# AP3D1, AP-3 complex subunit delta-1, Homo sapiens [O14617] (entries 1 to 244 of 977)

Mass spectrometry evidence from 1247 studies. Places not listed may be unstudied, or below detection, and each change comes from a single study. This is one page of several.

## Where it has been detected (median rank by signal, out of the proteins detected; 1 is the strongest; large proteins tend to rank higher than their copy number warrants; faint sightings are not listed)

MRC-5 cells (Homo sapiens with Simian adenovirus Y25 with Severe acute respiratory syndrome coronavirus 2): #190 of 5900 (1 study)
K029A cells: #220 of 6600 (1 study)
THP-1 macrophages (Homo sapiens with Vaccinia virus): #260 of 7200 (1 study)
NCI-H929 cells: #280 of 8500 (1 study)
LM2 cells: #280 of 7400 (1 study)
fibroblasts (Homo sapiens with Murine respirovirus): #290 of 7300 (1 study)
NCI-H1568 cells: #330 of 7200 (1 study)
iPSC-derived retinal pigment epithelium: #370 of 7600 (1 study)
MD55A3 cells: #380 of 7700 (1 study)
MDA-MB-231-LM2 cells: #340 of 5600 (1 study)
cervical squamous cell carcinoma cells: #370 of 6300 (1 study)
HFFF-TERT fibroblasts (Homo sapiens with human cytomegalovirus): #370 of 5800 (1 study)
low-grade serous ovarian cancer cells: #290 of 3400 (1 study)
OCI-Ly1 cells: #450 of 7900 (1 study)
iPSC-derived neuronal cells: #450 of 7600 (1 study)
A549-hACE2 cells: #430 of 6700 (1 study)
pleura: #390 of 5500 (1 study)
kidney tubular epithelial cells: #510 of 9200 (1 study)
iPSC-derived neural cells: #480 of 8300 (1 study)
premotor cortex: #330 of 3700 (1 study)
TIG-3 cells: #450 of 6700 (1 study)
A549-hACE2 cells (Homo sapiens with Severe acute respiratory syndrome coronavirus 2): #450 of 6700 (1 study)
JJN-3 cells: #510 of 8400 (1 study)
A549 cells (Homo sapiens with Simian adenovirus Y25 with Severe acute respiratory syndrome coronavirus 2): #440 of 6400 (1 study)
osteoblasts: #470 of 7100 (1 study)
HFFF2 cells: #460 of 6700 (1 study)
fibroblasts (Homo sapiens with human cytomegalovirus): #460 of 6600 (1 study)
giant cell tumor of bone cells: #480 of 7000 (1 study)
HFFF-TERT fibroblasts: #490 of 6900 (2 studies, 450 to 530)
HFFF-TERT fibroblasts (Homo sapiens with Human betaherpesvirus 5): #500 of 7000 (2 studies, 350 to 650)
bone marrow-derived mesenchymal stromal cells: #160 of 650 (1 study)
HFFF-TERT fibroblasts (Homo sapiens with Vaccinia virus): #510 of 6900 (2 studies, 480 to 540)
COR-L24 cells: #570 of 8500 (1 study)
KM12L4a cells: #470 of 5600 (1 study)
TEX cells: #520 of 6800 (1 study)
HEK293T cells (Homo sapiens with Severe acute respiratory syndrome coronavirus 2): #460 of 5200 (1 study)
hippocampal graft (Homo sapiens with Mus musculus): #570 of 7600 (1 study)
HFFF2 cells (Homo sapiens with Human betaherpesvirus 5): #540 of 6800 (1 study)
endothelial cells: #460 of 4300 (1 study)
MRC-5 cells: #480 of 4700 (2 studies, 190 to 770)
urothelial cells (Homo sapiens with BK polyomavirus): #620 of 7500 (1 study)
renal proximal tubular epithelial cells (Homo sapiens with BK polyomavirus): #630 of 7500 (1 study)
urothelial cells: #630 of 7500 (1 study)
iPSC-derived astrocytes (Homo sapiens with JC polyomavirus): #630 of 7600 (1 study)
renal proximal tubular epithelial cells: #640 of 7500 (1 study)
kidney tubulointerstitium: #610 of 6800 (1 study)
GSC456 glioblastoma stem cells: #620 of 7000 (1 study)
ovarian clear cell carcinoma cells: #600 of 6100 (1 study)
TT cells: #690 of 8100 (1 study)
LS180 cells: #800 of 11000 (1 study)
osteosarcoma cells: #650 of 7100 (1 study)
organotypic epidermis: #630 of 6700 (1 study)
hTERT RPE-1 cells: #660 of 7100 (3 studies, 260 to 1500)
Tig120 fibroblasts: #460 of 3500 (1 study)
MCF7 and T47D cells: #670 of 7400 (1 study)
SNU-C5 cells (Homo sapiens with Escherichia coli): #740 of 9100 (1 study)
NB1 cells: #730 of 8300 (2 studies, 200 to 1300)
lentoid bodies: #750 of 8700 (1 study)
D283 Med cells: #790 of 9600 (1 study)
cancer cell lines: #680 of 6900 (2 studies, 540 to 820)
hepatic stellate cells: #650 of 6400 (1 study)
GP2d cells: #650 of 6200 (1 study)
meibomian gland carcinoma cells: #510 of 3800 (1 study)
retinal pigment epithelium: #710 of 7100 (1 study)
NALM-6 cells: #760 of 8100 (1 study)
HFF-1 cells (Homo sapiens with Human betaherpesvirus 5): #600 of 5100 (1 study)
Panc 10.05 cells: #630 of 5500 (1 study)
limbal epithelial stem cells: #550 of 4100 (1 study)
valve interstitial cells: #760 of 7600 (1 study)
HCCLM3 cells: #680 of 5800 (1 study)
SNU-C5 cells: #800 of 8000 (1 study)
skeletal muscle myotubes: #530 of 3400 (2 studies, 180 to 870)
embryonic stem cells: #770 of 7200 (5 studies, 540 to 1800)
macrophages: #570 of 3900 (1 study)
MEL202 R625G-DEG cells: #810 of 7900 (1 study)
GAMG cells: #770 of 7000 (2 studies, 580 to 950)
liver sinusoidal endothelial cells: #760 of 6800 (1 study)
entorhinal cortex: #640 of 4800 (1 study)
bone marrow mesenchymal stem cells: #720 of 5500 (2 studies, 560 to 870)
WM239A cells: #820 of 7200 (1 study)
MNT-1 cells: #760 of 5800 (2 studies, 200 to 1300)
KBM-7 cells: #880 of 7500 (1 study)
synovial membrane: #850 of 7000 (1 study)
KM12 cells: #760 of 5500 (2 studies, 630 to 890)
placenta barrier model: #860 of 7000 (1 study)
testis: #780 of 5700 (1 study)
HLE-B3 cells: #710 of 4600 (1 study)
T2 cells: #730 of 4700 (1 study)
stem cell-derived cerebral organoids: #800 of 5600 (1 study)
brain organoids (Homo sapiens with Oropouche virus): #780 of 5200 (1 study)
Calu-3 cells (Homo sapiens with Severe acute respiratory syndrome coronavirus 2): #930 of 7400 (4 studies, 410 to 1800)
adipose-derived stem cells: #600 of 3100 (1 study)
fibroblasts (Homo sapiens with Human betaherpesvirus 5): #900 of 6900 (1 study)
OV81.2 cells: #920 of 7200 (1 study)
adrenal medulla: #540 of 2400 (1 study)
H4 cells: #790 of 5100 (1 study)
CA1 region of hippocampus: #810 of 5300 (1 study)
UPMD2 cells: #620 of 3200 (1 study)
SK-N-BE(2) cells (Homo sapiens with Human alphaherpesvirus 3): #830 of 5600 (1 study)
lymphoblastoid cells: #670 of 3600 (2 studies, 510 to 830)
RC-K8 cells: #990 of 7800 (1 study)
temporal cortex: #780 of 4800 (2 studies, 740 to 820)
perirhinal cortex: #790 of 4900 (1 study)
MCF7-TR cells: #630 of 3100 (1 study)
cancer-associated fibroblasts: #930 of 6700 (2 studies, 530 to 1300)
LS1034 cells: #1000 of 7900 (1 study)
BJ-5ta cells: #930 of 6400 (1 study)
cultured cancer cells: #1100 of 8300 (1 study)
BT40 cells: #790 of 4600 (1 study)
HPNE cells: #820 of 4900 (1 study)
NT2-D1 cells: #810 of 4800 (1 study)
1BR3-hTERT cells: #1000 of 7400 (1 study)
fibroblasts: #890 of 5700 (6 studies, 290 to 2700)
iris: #620 of 2800 (1 study)
Hs 578T cells: #880 of 5600 (2 studies, 600 to 1200)
pericytes: #950 of 6500 (1 study)
DU145 cells: #930 of 6200 (2 studies, 730 to 1100)
SK-MEL-28 cells: #1000 of 7000 (2 studies, 750 to 1300)
mesenchymal stem cells: #840 of 4800 (4 studies, 560 to 1100)
iPS cells: #750 of 3800 (4 studies, 690 to 1700)
chorionic villi: #480 of 1500 (1 study)
Ewing sarcoma cells: #1000 of 7300 (1 study)
Huh7 cells (Homo sapiens with MERS coronavirus): #1000 of 6900 (1 study)
HEK293T cells (Homo sapiens with Human immunodeficiency virus 2): #350 of 820 (1 study)
synovial fibroblasts: #790 of 4100 (2 studies, 720 to 870)
SKOV3-IP1 cells: #990 of 6300 (1 study)
EOL-1 cells: #950 of 5900 (1 study)
cerebral cortex: #920 of 5500 (5 studies, 530 to 1300)
liver spheroids: #960 of 5900 (1 study)
A-498 cells: #920 of 5300 (2 studies, 440 to 1400)
SUM159PT cells: #940 of 5600 (5 studies, 280 to 1700)
SNU-423 cells: #1000 of 6600 (1 study)
BJ fibroblasts: #630 of 2500 (1 study)
BT-20 cells: #990 of 6000 (2 studies, 620 to 1400)
peripheral blood mononuclear cells: #1000 of 6100 (4 studies, 690 to 1700)
T-REx-293 cells: #1100 of 7100 (2 studies, 650 to 1500)
SW1990 cells: #1100 of 7000 (1 study)
UPMM3 cells: #740 of 3200 (1 study)
UPMM2 cells: #710 of 3000 (1 study)
SGBS preadipocytes: #660 of 2600 (1 study)
92-1 cells: #710 of 2900 (1 study)
U-87 MG cells: #950 of 5200 (4 studies, 650 to 1600)
dermal microvascular endothelial cells: #1100 of 6700 (2 studies, 460 to 1700)
RT-112 cells: #670 of 2600 (1 study)
myospheres: #660 of 2500 (1 study)
intestinal epithelial cell monolayers: #990 of 5500 (1 study)
pancreatic tumor: #1200 of 7600 (3 studies, 910 to 1300)
proximal tubular epithelial cells: #1100 of 6400 (1 study)
HUVEC-CS cells: #1000 of 5900 (1 study)
MDA-MB-468 cells: #1000 of 5600 (5 studies, 460 to 1800)
cultured breast cell line: #1100 of 6900 (1 study)
temporal lobe: #840 of 3800 (1 study)
induced hepatocytes: #1000 of 5900 (1 study)
prefrontal cortex: #560 of 1600 (3 studies, 510 to 1100)
A549 cells (Homo sapiens with Influenza B virus): #1000 of 5300 (1 study)
Ewing sarcoma xenograft tumors (Homo sapiens with Mus musculus): #1000 of 5600 (1 study)
tumor pericytes: #1000 of 5600 (1 study)
KG-1a cells: #1100 of 6000 (1 study)
293T cells (Homo sapiens with Severe acute respiratory syndrome coronavirus 2): #1200 of 7600 (1 study)
RPE1 cells: #860 of 3800 (4 studies, 210 to 900)
BT-549 cells: #1100 of 5900 (4 studies, 560 to 2100)
dermal lymphatic endothelial cells: #960 of 4600 (1 study)
OCI-AML3 cells: #1000 of 5100 (2 studies, 870 to 1100)
cerebellum: #870 of 3700 (5 studies, 470 to 1300)
mesangial cells: #1200 of 6800 (1 study)
A673 cells: #1100 of 5900 (2 studies, 680 to 1500)
PNT1A cells: #1000 of 5300 (1 study)
cortical organoids: #1000 of 4900 (4 studies, 590 to 1500)
nasal mucosa: #900 of 4000 (1 study)
pluripotent stem cell-derived neurons: #920 of 4100 (1 study)
HCT116 cells: #1000 of 5100 (34 studies, middle half 760 to 1500)
N/TERT keratinocytes: #990 of 4700 (1 study)
bone marrow plasma cells: #1000 of 4900 (2 studies)
myoblasts (Homo sapiens with Zika virus): #830 of 3300 (1 study)
MM6 cells: #1100 of 5900 (1 study)
myocardium: #1100 of 6000 (1 study)
MIA PaCa-2 cells: #1000 of 5200 (11 studies, middle half 760 to 1500)
OCI-AML5 cells: #1100 of 5900 (1 study)
PL-21 cells: #1100 of 5700 (1 study)
THP-1 macrophages: #1000 of 4800 (9 studies, middle half 760 to 1400)
SW480 and SW620 cells: #890 of 3700 (1 study)
THP-1 cells (Homo sapiens with Semliki Forest virus): #1000 of 4900 (1 study)
hippocampus: #950 of 4100 (4 studies, 780 to 1200)
trophoblast stem cells: #1100 of 5200 (2 studies, 610 to 1500)
ARPE-19 cells: #1200 of 6600 (2 studies, 650 to 1700)
BxPC-3 cells: #860 of 3300 (3 studies, 860 to 1500)
peripheral blood AML blasts: #1100 of 5500 (1 study)
microglia: #1300 of 7200 (1 study)
differentiated neural progenitor cells: #1200 of 5900 (1 study)
sputum: #760 of 2600 (1 study)
DKFZ-BT66 cells: #1100 of 5700 (1 study)
PSN1 cells: #1400 of 8900 (1 study)
PC-3 and PC-3M cells: #770 of 2600 (1 study)
Caco-2 cells (Homo sapiens with Severe acute respiratory syndrome coronavirus 2): #1100 of 5100 (4 studies, 680 to 1700)
blood platelets: #770 of 2600 (4 studies, 120 to 1200)
urothelial tumoroids: #930 of 3800 (1 study)
parietal cortex: #920 of 3700 (1 study)
ML-2 cells: #1200 of 5800 (1 study)
iPSC-derived myoblasts: #1100 of 5700 (1 study)
WI-38 cells: #770 of 2500 (1 study)
bronchial epithelial cells (Homo sapiens with Severe acute respiratory syndrome-related coronavirus): #1100 of 5400 (1 study)
bladder cancer cell lines: #1100 of 4900 (1 study)
pancreas: #780 of 2600 (5 studies, 620 to 2100)
induced neurons: #1200 of 5900 (5 studies, 900 to 1600)
JeKo-1 cells: #1100 of 5500 (1 study)
NCI-H660 cells: #1500 of 9500 (1 study)
Hep3B2.1-7 cells: #1300 of 6600 (1 study)
enteroids: #1200 of 6300 (1 study)
Purkinje cells: #900 of 3400 (1 study)
U1 cells (Homo sapiens with Human immunodeficiency virus 1): #1200 of 6400 (1 study)
AC16 cells (Homo sapiens with Severe acute respiratory syndrome coronavirus 2): #1000 of 4400 (1 study)
iPSC-derived macrophages: #1000 of 4500 (4 studies, 660 to 1300)
293T cells: #1100 of 5400 (2 studies, 1100 to 1200)
NCI-H1975 cells: #1200 of 5500 (2 studies, 860 to 1400)
A549 cells: #1200 of 6300 (26 studies, middle half 990 to 1700)
iPSC-derived cardioids: #1100 of 4600 (1 study)
H226 cells: #880 of 3100 (1 study)
Mono-Mac-6 cells: #1200 of 6000 (1 study)
HaCaT cells (Homo sapiens with Human alphaherpesvirus 1): #1200 of 5800 (1 study)
iPSC-derived neurons: #1300 of 6800 (6 studies, 640 to 2200)
SU.86.86 cells: #1400 of 7900 (1 study)
paraganglioma: #930 of 3500 (1 study)
SK-MEL-239 cells: #1100 of 4700 (1 study)
EA.hy926 cells: #1400 of 7900 (2 studies, 1300 to 1500)
sperm: #1000 of 4000 (5 studies, 760 to 2300)
myoblasts: #830 of 2700 (2 studies, 790 to 860)
QH cells: #950 of 3500 (1 study)
triple-negative breast cancer cells: #760 of 2300 (1 study)
cerebral organoids: #1200 of 6100 (7 studies, 1000 to 3200)
head and neck squamous cell carcinoma tumor: #1500 of 9200 (1 study)
bronchial epithelial cells (Homo sapiens with Severe acute respiratory syndrome coronavirus 2): #1200 of 5400 (1 study)
brain: #1100 of 5100 (3 studies, 730 to 1500)
iPSC-derived cardiac cells: #1300 of 6800 (1 study)
iPSC-derived endothelial cells: #1300 of 6700 (1 study)
SIG-M5 cells: #1200 of 5800 (1 study)
SK-N-BE(2) cells: #1300 of 6600 (2 studies, 810 to 1800)
SK-OV-3 cells: #1100 of 4400 (4 studies, 740 to 1400)
pericytes (Homo sapiens with Human immunodeficiency virus 1 with Severe acute respiratory syndrome coronavirus 2): #1300 of 6500 (1 study)
A549 cells (Homo sapiens with Influenza A virus): #1400 of 7100 (4 studies, 850 to 1700)
DKFZ-BT40 cells: #1200 of 5600 (1 study)
cholangiocytes: #1400 of 7500 (1 study)
HPAC cells: #1100 of 4300 (2 studies, 710 to 1400)
trophectoderm stem cells: #890 of 3000 (1 study)
melanoma: #1400 of 7300 (3 studies, 810 to 2900)